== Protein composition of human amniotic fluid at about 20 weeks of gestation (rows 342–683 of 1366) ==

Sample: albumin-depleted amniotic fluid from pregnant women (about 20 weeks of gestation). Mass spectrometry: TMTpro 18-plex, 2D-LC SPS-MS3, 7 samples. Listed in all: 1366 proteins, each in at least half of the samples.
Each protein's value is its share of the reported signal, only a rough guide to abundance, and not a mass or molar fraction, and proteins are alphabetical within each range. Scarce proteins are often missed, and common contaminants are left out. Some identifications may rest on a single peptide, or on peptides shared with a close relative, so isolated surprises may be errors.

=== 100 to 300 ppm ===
ACTC1; ANGPTL2; APOL1; ASGR2; B4GALT1; CAST; CCN2; CDHR2; CHGA; CHI3L1.
COL11A1; COL18A1; CPXM2; CTBS; CTHRC1; DBI; DYNLL1; EEF2; EFNB1; F13A1.
FOLR1; FUCA2; GKN1; GRN; GSTO1; H3C1; ICAM1; IGHV1OR15-1; IGHV2-70D; IGHV3-72.
IGHV3-73; ISLR; ITIH5; KRT18; LGALS3; LTA4H; LTBP4; LTF; MAN2A1; MARCKS.
MSN; MUC13; MYDGF; NCAM1; NENF; NGFR; NRP2; OLFM4; PDCD6IP; PDIA3.
PEBP1; PGAM1; PIK3IP1; PPIA; PRDX6; PXDN; SAA4; SCGB3A2; SCUBE2; SEMA7A.
SERPINA10; SERPINB13; SLPI; SPON2; SPTAN1; SVEP1; VNN1.

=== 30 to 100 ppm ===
Ig-like domain-containing protein (A0A0J9YY99); ADA; ADAM9; ADAMTSL4; ADGRG6; ADGRL1; AEBP1; AHCY; AKR1B1; ALCAM; AMY2A; ANG; ANTXR1; ANXA3.
ANXA4; ANXA5; APOC2; APOC3; APOM; ARHGDIA; ATOX1; AXL; B4GAT1; BASP1; BCAM; BMP1; BPIFB2; BPIFB4.
BSG; BST1; C1QB; C1QC; C4A; CA1; CADM1; CADM4; CANT1; CANX; CAP1; CAPG; CAPN1; CAPNS1.
CAT; CCDC80; CD9; CD93; CDH2; CDH6; CEACAM5; CEL; CFL1; CGA; CHRD; CLIC1; CLMP; CLTC.
CNTN6; keratin 19, type I, cytoskeletal (CONT_074); CSH1; CST2; CTSC; CTSD; CTSZ; DDR1; DEFA1; DKK1; DPT; DSG3; EEF1A1; EEF1G.
EFEMP2; EFNB2; ENDOD1; ENG; ENPEP; EPHB2; EPHB4; EPS8L2; ERP44; ESAM; EVPL; EXT1; F11R; F5.
FABP1; FAP; FAT4; FBLN5; FGFR1; FREM2; FRZB; FTL; GALNT7; GAS1; GAS6; GBA1; GDF15; GDI2.
GGCT; GGT1; GLOD4; GNPTG; GP2; GPI; GPLD1; GPRC5A; GPX3; H4C1; HAPLN1; HEBP2; HEG1; HEXA.
HEXB; HGFAC; HMCN1; HSP90AB1; HSPA1A; HTRA1; HTRA3; ICAM2; IDH1; IGF2R; IGHD; IGHV1-18; IGHV2-26; IGHV3-11.
IGHV3-15; IGHV3-20; IGHV3-35; IGHV3-43; IGHV3-48; IGHV3-49; IGHV3-64; IGHV3-64D; IGHV4-30-2; IGKV2-29; IGKV2-40; IGKV2D-30; IGKV3D-20; IGLC7.
IGLV1-47; IGLV1-51; IGLV2-11; IGLV2-18; IGLV2-8; IGLV8-61; IL1RN; IL6ST; INHBA; IQGAP1; IST1; ITGB1; KLK3; LAMB3.
LAMC2; LCN15; LMNB1; LOX; LOXL2; LRP1; LSP1; LSR; LTBP2; LYPD3; MANBA; MASP1; MATN3; MCAM.
MDH1; MELTF; MFGE8; MGAT1; MGAT5; MINPP1; MLEC; MME; MMP10; MMP19; MMRN1; MMRN2; MRC1; MRC2.
MUC1; MUC19; MUC2; MXRA5; MXRA8; MYL6; NBL1; NPEPPS; NRP1; NT5E; NUCB2; NUDT5; NUTF2; OMD.
OVOS2; PAPLN; PAPPA; PARK7; PCDH12; PDIA6; PEPD; PGD; PGLS; PI3; PLIN3; PLOD1; PLXDC2; PODN.
PODXL; PPIB; PRDX2; PRDX5; PRND; PROM1; PROZ; PRSS8; PSG1; PSG4; PSG9; PSME1; PTK7; PTPRF.
RAD23B; RARRES2; RBP1; RECK; RNASET2; ROBO4; ROR1; S100A10; S100A11; S100A4; SCEL; SCGB1A1; SCGB2A1; SDC4.
SDCBP; SELENBP1; SELL; SERPINB1; SERPINB9; SH3BGRL; SH3BGRL3; SHISA5; SIRPA; SLC3A2; SPINK1; SPTBN1; ST13; STC1.
SUSD5; TAC3; TCN1; TFPI; TFRC; TGOLN2; THBS2; THBS3; THY1; TKT; TPM4; TPT1; TXNDC5; UGP2.
UMOD; VCP; VSIG4; VWF; WARS1; WDR1; XPNPEP2; YWHAB; YWHAG.